== Uncharacterized protein (A0A0R0H4D9) in Glycine max ==

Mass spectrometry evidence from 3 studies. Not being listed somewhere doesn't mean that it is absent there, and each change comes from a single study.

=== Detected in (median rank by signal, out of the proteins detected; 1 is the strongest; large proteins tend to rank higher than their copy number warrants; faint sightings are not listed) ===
leaf: rank 3100 of 7200 (1 study)
alternative protein food: rank 2400 of 4300 (1 study)
seed: rank 2300 of 3500 (1 study)